== Mus musculus Prostaglandin F2 receptor negative regulator (Ptgfrn) ==

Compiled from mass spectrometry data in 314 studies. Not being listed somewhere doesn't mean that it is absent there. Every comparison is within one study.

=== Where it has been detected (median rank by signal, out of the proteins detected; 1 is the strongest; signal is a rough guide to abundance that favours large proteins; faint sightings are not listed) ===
• mini-oocytes  no. 300 of 6000 (1 study)
• nucleus pulposus  no. 400 of 4300 (1 study)
• back skin dermis  no. 360 of 1900 (1 study)
• podocytes  no. 760 of 7400 (1 study)
• ear dermis  no. 440 of 2000 (1 study)
• distal colon  no. 920 of 6000 (1 study)
• thoracic aorta  no. 1200 of 7900 (1 study)
• proximal colon  no. 1000 of 5900 (1 study)
• colon epithelium (Mus musculus with Citrobacter rodentium)  no. 1100 of 6300 (1 study)
• back skin  no. 850 of 3600 (1 study)
• intestinal smooth muscle  no. 440 of 960 (1 study)
• ileum  no. 1100 of 6100 (1 study)
• lung  no. 1000 of 5000 (21 studies, middle half 690 to 1700)
• pancreatic cancer cells  no. 1300 of 7100 (1 study)
• intestinal crypt (Paneth cell-enriched)  no. 500 of 1000 (1 study)
• forepaw  no. 950 of 3500 (1 study)
• lung tumor  no. 1200 of 5500 (1 study)
• lung fibroblasts  no. 1500 of 7100 (1 study)
• jejunum  no. 1600 of 7600 (2 studies, 860 to 2300)
• MII oocytes  no. 1400 of 5200 (2 studies, 1300 to 1400)
• left atrium  no. 1400 of 5300 (2 studies, 1000 to 1700)
• oocytes  no. 1100 of 3600 (5 studies, 850 to 2400)
• colon epithelial cells  no. 1400 of 4700 (5 studies, 1300 to 2700)
• tendon  no. 1100 of 3000 (2 studies, 950 to 1300)
• superior mesenteric artery  no. 1000 of 2400 (1 study)
• right atrium  no. 1500 of 5500 (2 studies, 1200 to 1800)
• small intestine epithelium  no. 1500 of 4900 (1 study)
• late 2-cell embryo  no. 1600 of 5200 (2 studies, 1400 to 1700)
• cortical astrocytes  no. 1800 of 6500 (1 study)
• late 1-cell embryo  no. 1600 of 5200 (2 studies, 1500 to 1700)
• aortic root  no. 1100 of 2400 (1 study)
• sublingual gland  no. 1400 of 3900 (1 study)
• paw skin  no. 1900 of 6900 (2 studies, 1800 to 2000)
• small intestine  no. 1900 of 6900 (1 study)
• stomach  no. 2000 of 7700 (3 studies, 1400 to 2200)
• large intestine  no. 2000 of 7300 (1 study)
• submandibular gland  no. 1400 of 3900 (1 study)
• diaphragm  no. 1800 of 6100 (1 study)
• C2C12 myotubes  no. 1500 of 3700 (4 studies, 1100 to 2200)
• full-grown oocytes  no. 1500 of 3800 (2 studies, 940 to 2100)
• intestine  no. 1900 of 6000 (4 studies, 1000 to 2600)
• induced regulatory T cells  no. 1500 of 3800 (1 study)
• visceral adipose tissue  no. 2000 of 6300 (2 studies, 1800 to 2200)
• Y1 cells  no. 1500 of 3400 (1 study)
• hepatoma cells  no. 2400 of 8600 (1 study)
• skin  no. 1900 of 5400 (2 studies, 1600 to 2300)
• sciatic nerve  no. 2100 of 6700 (4 studies, 1200 to 3300)
• colon  no. 1700 of 3900 (9 studies, middle half 1600 to 1900)
• ovary  no. 2200 of 6900 (2 studies, 1800 to 2600)
• iKras PDAC cells  no. 1900 of 5100 (1 study)
• cardiac outflow tract  no. 2100 of 6200 (1 study)
• heart left ventricle  no. 1900 of 5000 (3 studies, 1500 to 2800)
• NIH-3T3 cells  no. 2000 of 5300 (6 studies, 1200 to 3600)
• lung tumor-derived cells  no. 1200 of 1800 (1 study)
• cortico-hippocampal neurons  no. 1700 of 3800 (1 study)
• gonadal white adipocytes  no. 2500 of 7600 (1 study)
• KPK cells  no. 1700 of 3700 (1 study)
• C2C12 cells  no. 2200 of 6100 (2 studies, 2000 to 2500)
• ML-1 cells  no. 2400 of 7000 (1 study)
• anterior presomitic mesoderm  no. 2500 of 7500 (1 study)
• intestinal epithelial cells  no. 2500 of 7300 (1 study)
• fibroblasts  no. 2300 of 6400 (2 studies, 1900 to 2800)
• subcutaneous adipose tissue  no. 2300 of 6200 (2 studies, 2300 to 2400)
• colon (Mus musculus with Citrobacter rodentium)  no. 2000 of 4700 (1 study)
• aorta  no. 2000 of 4400 (3 studies, 1300 to 2300)
• embryo head  no. 2600 of 7400 (1 study)
• Th17 cells  no. 2400 of 6000 (1 study)
• somites  no. 2600 of 7500 (1 study)
• dorsal root ganglion  no. 2800 of 7900 (3 studies, 1500 to 3300)
• primary neurons  no. 3000 of 9200 (1 study)
• MEF cells  no. 2300 of 5100 (1 study)
• right ventricle  no. 2300 of 4900 (3 studies, 2000 to 2800)
• skeletal muscle  no. 2300 of 5200 (4 studies, 1700 to 2700)
• LM3 cells  no. 2500 of 5800 (1 study)
• cultured microglia  no. 2700 of 7000 (1 study)
• epididymal white adipose tissue  no. 2700 of 6700 (2 studies, 2500 to 2900)
• prefrontal cortex  no. 2600 of 6200 (3 studies, 2500 to 2900)
• embryonic stem cells  no. 2500 of 5700 (14 studies, middle half 2300 to 3200)
• posterior presomitic mesoderm  no. 3000 of 7400 (1 study)
• spleen  no. 3000 of 7500 (3 studies, 3000 to 5000)
• cortical neurons  no. 2900 of 6900 (3 studies, 2800 to 2900)
• subcutaneous white adipose tissue  no. 2700 of 6100 (3 studies, 2700 to 3300)
• neocortex  no. 2500 of 5100 (1 study)
• cerebral cortex  no. 2900 of 6800 (6 studies, 1700 to 4600)
• embryonic cerebral cortex  no. 2800 of 6200 (2 studies, 2500 to 3000)
• heart  no. 2400 of 4700 (15 studies, middle half 2100 to 2900)
• GT1-7 cells  no. 2100 of 3700 (1 study)
• gastric epithelial cells  no. 2300 of 4400 (1 study)
• KP-1 cells  no. 2100 of 3600 (1 study)
• intestinal organoids  no. 2400 of 4400 (2 studies, 1600 to 3100)
• cortex  no. 2900 of 6700 (1 study)
• mixed forebrain culture  no. 2100 of 3300 (1 study)
• muscle stem cells  no. 2800 of 5900 (2 studies, 2200 to 3500)
• mIMCD-3 cells  no. 2600 of 5100 (2 studies, 1900 to 3300)
• liver-recruited macrophages  no. 2500 of 4600 (1 study)
• skin fibroblasts  no. 2700 of 5400 (1 study)
• thalamus  no. 3500 of 8800 (1 study)
• gonadal adipose tissue  no. 3000 of 6400 (1 study)
• NSC-34 cells  no. 3000 of 6300 (1 study)
• Hepa 1-6 cells  no. 3000 of 6100 (2 studies, 2300 to 3700)
• brown adipose tissue  no. 3100 of 6600 (2 studies, 2900 to 3400)
• soleus muscle  no. 2700 of 5000 (3 studies, 2200 to 3400)
• cardiomyocytes  no. 3000 of 5800 (2 studies, 1700 to 4200)
• circle of Willis  no. 2500 of 4000 (1 study)
• cecum  no. 2600 of 4200 (1 study)
• pancreatic cancer organoids  no. 2800 of 5100 (1 study)
• embryonic fibroblasts  no. 3300 of 6800 (14 studies, middle half 2300 to 3800)
• T-cell blasts  no. 2600 of 4100 (1 study)
• lung adenocarcinoma cells  no. 3000 of 5500 (1 study)
• embryo  no. 3000 of 5400 (2 studies, 2300 to 3600)
• spinal cord macrophages  no. 3700 of 8400 (1 study)
• lung neutrophils  no. 2500 of 3800 (1 study)
• left ventricle  no. 2800 of 4900 (4 studies, 2400 to 3400)
• cortical neurons (Mus musculus with West Nile virus)  no. 2900 of 4800 (1 study)
• primary myoblasts  no. 2900 of 5000 (2 studies, 2400 to 3400)
• brain endothelial cells  no. 2800 of 4300 (3 studies, 2000 to 3000)
• cultured hippocampal neurons  no. 2800 of 4400 (1 study)
• CGR8 cells  no. 3300 of 6000 (1 study)
• striatum  no. 3900 of 8300 (2 studies, 3500 to 4400)
• hippocampal neurons  no. 3700 of 7300 (2 studies, 2700 to 4700)
• cerebellum  no. 3400 of 6000 (1 study)
• retina  no. 3800 of 7300 (3 studies, 3500 to 4100)
• Th2 cells  no. 3800 of 7100 (1 study)
• tenocytes  no. 3600 of 6200 (1 study)
• small cell lung cancer cells  no. 3500 of 5700 (1 study)
• activated CD4+ T cells  no. 3200 of 4800 (1 study)
• pancreas  no. 4000 of 7400 (2 studies, 3800 to 4200)
• Paneth cells (Mus musculus with Salmonella enterica)  no. 3100 of 4600 (1 study)
• kidney  no. 3500 of 5800 (9 studies, middle half 3400 to 4100)
• hippocampus  no. 3900 of 6800 (7 studies, 1900 to 4800)
• liver  no. 3900 of 6800 (18 studies, middle half 2500 to 4300)
• glomeruli  no. 4800 of 9700 (1 study)
• E0771 cells  no. 3800 of 6000 (1 study)
• brain  no. 3900 of 6300 (18 studies, middle half 3100 to 4200)
• head  no. 3700 of 5800 (1 study)
• adipose tissue  no. 4000 of 6500 (1 study)
• forebrain  no. 4400 of 7600 (1 study)
• N9 microglia  no. 4200 of 6300 (1 study)
• peritoneal macrophages  no. 4500 of 6800 (1 study)
• mammary xenograft tumor (Homo sapiens with Mus musculus)  no. 5100 of 8100 (1 study)
• microglia  no. 5100 of 7400 (3 studies, 4000 to 5800)
• testis  no. 5600 of 8600 (3 studies, 2700 to 5800)
• kidney glomerulus  no. 6000 of 8800 (1 study)

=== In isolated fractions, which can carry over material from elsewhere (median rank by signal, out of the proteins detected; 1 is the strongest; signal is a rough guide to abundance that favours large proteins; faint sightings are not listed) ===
• 4T1 cells, small extracellular vesicles  no. 12 of 3300 (2 studies, 4 to 19)
• HCA1 hepatocellular carcinoma cells, extracellular vesicles  no. 9 of 560 (1 study)
• embryonic stem cells, cell surface  no. 23 of 1000 (1 study)
• SCLC cells, extracellular vesicles  no. 35 of 2300 (1 study)
• 4T1 cells, microvesicles  no. 22 of 460 (1 study)
• TKE2 cells, extracellular vesicles  no. 48 of 1200 (1 study)
• 4T1 cells, extracellular vesicles  no. 48 of 1100 (1 study)
• pancreatic cancer cells, cell surface  no. 50 of 590 (1 study)
• C2C12 myotubes, culture medium  no. 78 of 1200 (1 study)
• 67NR cells, extracellular vesicles  no. 58 of 510 (1 study)
• C2C12 cells, extracellular vesicles  no. 66 of 540 (1 study)
• embryonic fibroblasts, cell surface  no. 68 of 570 (1 study)
• lung, integral membranes  no. 210 of 2200 (1 study)
• MC3T3-E1 cells, matrix vesicles  no. 200 of 1600 (1 study)
• MC3T3-E1 osteoblasts, extracellular vesicles  no. 140 of 650 (1 study)
• E0771 LM2 cells, plasma membrane  no. 340 of 3300 (1 study)
• tail tendon, soluble fraction  no. 300 of 2600 (1 study)
• cultured cancer cell lines, extracellular vesicles  no. 220 of 1400 (1 study)
• 8661 pancreatic cancer cells, culture medium  no. 380 of 2600 (1 study)
• 4T1 cells, big extracellular vesicles  no. 180 of 620 (1 study)
• urinary bladder, integral membranes  no. 330 of 1800 (1 study)
• lung, extracellular vesicles  no. 500 of 3600 (1 study)
• T-cell blasts, exosomes  no. 480 of 3100 (1 study)
• adipocytes, extracellular vesicles  no. 370 of 1800 (1 study)
• lung, nuclear extract  no. 810 of 7400 (1 study)
• intestine, integral membranes  no. 410 of 1900 (1 study)
• GT1-7 cells, light organelle pellet  no. 640 of 3500 (1 study)
• cytotoxic T cells, extracellular vesicles  no. 430 of 1500 (1 study)
• 9091 pancreatic cancer cells, culture medium  no. 580 of 2700 (1 study)
• pancreatic cancer cells, culture medium  no. 660 of 2800 (1 study)
• cerebral cortex, synaptosomes  no. 1200 of 8100 (1 study)
• iKras PDAC cells, RNA-bound proteins (OOPS interface)  no. 740 of 2600 (1 study)
• heart, membranes  no. 1000 of 4900 (1 study)
• GT1-7 cells, mitochondria  no. 970 of 3400 (1 study)
• primary myoblasts, cytoplasm  no. 1100 of 3800 (1 study)
• cerebral cortex, synaptoneurosomes  no. 1800 of 8600 (1 study)
• hippocampus, synaptosomes  no. 1800 of 8100 (1 study)
• cerebral cortex, cytosol  no. 2100 of 8200 (1 study)
• C2C12 cells, cytoplasm  no. 2100 of 6900 (1 study)
• brain microvessels, microvascular fragments  no. 2500 of 9100 (1 study)

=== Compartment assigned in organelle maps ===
• plasma membrane (UniProt gives endoplasmic reticulum and Golgi)  cortical neurons, primary neurons, liver, E14TG2a cells

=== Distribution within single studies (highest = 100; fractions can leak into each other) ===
• left atrium 100, right atrium 80, right ventricle 29, left ventricle 18
• lung 100, kidney 1
• cultured microglia 100, microglia 39, BV-2 cells 1
• lung 100, large intestine 45, stomach 42, heart 28, down to bone marrow 8
• paw skin 100, dorsal root ganglion 52, sciatic nerve 47, dorsal spinal cord 32
• fractions of 4T1 cells: small extracellular vesicles 100, motile vesicles 9, large extracellular vesicles 3, 2800 g pellet 3, down to blebbisomes 2

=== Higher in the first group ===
• high-fat diet vs normal chow diet [interscapular brown adipose tissue of mice]: 1.8-fold (n=4)
• Igf2 GGCT motif deletion vs wild type [C2C12 mouse myoblast cell lysates]: 2.2-fold
• germ-free vs conventional microbiota [cecum of adult female C57BL/6J mice]: 2.9-fold (n=7)
• day 3 vs day 0 of reprogramming, CYLD-deficient [mouse embryonic fibroblasts and early iPSC colonies during reprogramming with Yamanaka factors]: 1.7-fold (n=3)
• cycloheximide (12 h) vs untreated (12 h) [cultured early preimplantation embryos of mice]: 2.2-fold (n=2)
• Dmxl1 and Dmxl2 double knockout vs control sgRNA [conditioned Opti-MEM medium (secretome) of doxycycline-induced Cas9 mouse embryonic fibroblasts]: 1.8-fold (n=5)
• 2i + LIF medium vs serum + LIF medium [46C mouse embryonic stem cells]: 2.4-fold (n=2)
• mTOR inhibitor (48 h) vs untreated [mouse E14 embryonic stem cells]: 2.3-fold (n=3)
• Elp3 knockout vs control, both with 50 nM rapamycin [mouse EPP2 pancreatic cancer cells with doxycycline-induced Cas9]: 1.5-fold (n=5)
• Bud23 knockout (Mck-Cre) vs Cre-negative littermate control [hearts of 26-day-old Bud23 fl/fl mice]: quantified only in Bud23 knockout (n=3)
• AAV wild-type Rbm20 vs PBS, in wild-type mice [hearts of mice]: 1.4-fold (n=4)
• Rbm20 P635L knock-in vs wild type [NP-40 soluble fraction of left ventricles of 14-17 week old mice]: 1.4-fold (n=6)
• hypoxia (10% O2) 48 h vs normoxia [mouse HL-1 cardiomyocyte cells]: 1.6-fold (n=3)
• liver-specific Lonp1 knockout vs wild type [liver of mice]: 1.6-fold (n=3)
• hepatocyte-specific Atg7 knockout vs control [cytoplasmic fraction of livers from 3-month-old C57BL/6 mice]: 3.8-fold
• hepatocyte Atg7 knockout with p62 S351A vs control [cytoplasmic fraction of livers from 3-month-old C57BL/6 mice]: 3.3-fold
• osmotic stress (sucrose 450 mosm/L, 24 h) vs control medium, both Bpgm knockdown [mouse embryonic fibroblast (MEF) cells]: 1.7-fold (n=5)
• 4F mini-oocytes (day 21) vs in vivo fully grown oocytes [oocyte-like cells (mini-oocytes) induced in culture from mouse embryonic stem cells vs fully grown oocytes collected from ovaries of mice]: 3.8-fold (n=3)
• 8F mini-oocytes (day 21) vs in vivo fully grown oocytes [oocyte-like cells (mini-oocytes) induced in culture from mouse embryonic stem cells vs fully grown oocytes collected from ovaries of mice]: 4.2-fold (n=3)
• valinomycin with oleic acid vs valinomycin alone [mouse NIH-3T3 fibroblasts]: quantified only in Valinomycin + oleic acid (n=3)
• postnatal day 5 vs day 2 [oocytes isolated from mouse ovaries]: 2.1-fold (n=6)

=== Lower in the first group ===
• smooth muscle Srf knockout vs Cre-negative control [whole aorta of Srf-floxed mice treated with tamoxifen]: 1.5-fold (n=6)
• 4 weeks vs 1 week of age [brain of C57BL/6J mice]: 1.8-fold (n=9)
• sorafenib vs DMSO [C2C12 mouse myotubes]: 1.6-fold (n=3)
• 24 h of epiblast-like cell induction vs untreated [mouse embryonic stem cells (E14TG2a) differentiated towards epiblast-like cells]: 2.3-fold (n=4)
• 48 h of epiblast-like cell induction vs untreated [mouse embryonic stem cells (E14TG2a) differentiated towards epiblast-like cells]: 4.4-fold (n=4)
• 72 h of epiblast-like cell induction vs untreated [mouse embryonic stem cells (E14TG2a) differentiated towards epiblast-like cells]: 3.3-fold (n=4)
• serum/LIF steady state vs 2iL ground state [mouse E14Tg2a embryonic stem cells]: 8.5-fold (n=3)
• epiblast-like stem cells (72 h) vs 2iL ground state [mouse E14Tg2a embryonic stem cells]: 9.2-fold (n=3)
• 2iL to serum/LIF for 1 day vs 2iL [mouse E14Tg2a embryonic stem cells]: 6-fold (n=3)
• 2iL to serum/LIF for 3 days vs 2iL [mouse E14Tg2a embryonic stem cells]: 10-fold (n=3); this study has 4 more such comparisons
• medium from Atg7 knockout adipocytes vs medium from wild type adipocytes, both on high-fat diet [medium conditioned for 24 h by gonadal white adipose tissue adipocytes from high-fat-diet-fed mice]: 1.6-fold (n=4)
• 6-AN/Cys@ZIF-8 (24 h) vs untreated [mouse Hepa1-6 hepatoma cells]: 1.5-fold (n=4)
• 4 weeks vs 1 week of age [kidney of C57BL/6J mice]: 2.5-fold (n=10)
• LPS plus insulin vs saline control [lung of adult male C57BL/6 mice]: 1.6-fold (n=3)
• low arginine vs normal arginine medium, both with DMSO [mouse MBEC4 brain microvascular endothelial cells]: 2.2-fold (n=3)
• low arginine vs normal arginine medium, both with GCN2iB [mouse MBEC4 brain microvascular endothelial cells]: 2.7-fold (n=3)
• valinomycin vs vehicle [mouse NIH-3T3 fibroblasts]: quantified only in DMSO control (n=3)
• metaphase I vs germinal vesicle stage [fully grown oocytes of adult mice]: 6.6-fold (n=2)
• BB94 vs DMSO [conditioned medium of cultured pancreatic cancer cells derived from KPCP mouse tumors]: 2.5-fold (n=3)
• 4 weeks vs 1 week of age [spleen of C57BL/6J mice]: 1.8-fold (n=10)

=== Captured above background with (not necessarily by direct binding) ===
• anti-IgLON5 antibody-induced IgLON5 cluster proximity labeling vs control IgG labeling [primary hippocampal neurons from wild-type neonatal mice cultured to DIV12, biotinylated by antibody-guided proximity labeling]: 2.4-fold (n=4)
• TMEM192-3xHA anti-HA LysoIP vs untagged background, cells without human APOE [anti-HA lysosome immunoprecipitates from mouse Neuro-2a neuroblastoma cells]: 330-fold (n=3)

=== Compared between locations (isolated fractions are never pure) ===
• big EVs vs small EVs [Mus musculus 4T1 cells]: 17-fold lower (n=3)
• MoVes vs small EVs [extracellular vesicles from mouse 4T1 breast cancer cells]: 9.9-fold lower (n=3)
• MoVes vs large EVs [extracellular vesicles from mouse 4T1 breast cancer cells]: 2.6-fold higher (n=3)
• brain capillary fraction vs whole brain lysate [Mus musculus]: 1.7-fold higher (n=4)
• dorsal spinal cord vs dorsal root ganglia [Mus musculus]: 1.6-fold lower (n=6)
• kidney vs liver, ZT7 [Mus musculus nuclear extract]: 2.4-fold lower (n=3)
• left atrium vs left ventricle [heart tissue of mice]: 5.2-fold higher (n=3)
• liver vs brain [Mus musculus]: 1.3-fold lower (n=2)
• lung vs kidney [Mus musculus]: 65-fold higher (n=3)
• lung vs liver, ZT7 [Mus musculus nuclear extract]: 9.9-fold higher (n=3)
• lung vs liver, ZT10 [Mus musculus nuclear extract]: 13-fold higher (n=3)
• nucleus vs cytosol [mouse neural stem cells]: 1.6-fold higher (n=4)
• right atrium vs right ventricle [heart tissue of mice]: 2.7-fold higher (n=3)
• exosomes vs parental cell lysate [Mus musculus T-cell blasts]: 8.5-fold higher (n=3)

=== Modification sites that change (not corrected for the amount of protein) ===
• S875 phosphorylation (Q9WV91): etoposide (0.5 µM, 4 h) vs untreated [mouse embryonic stem cells grown in SILAC medium]: 1.6-fold higher (n=2)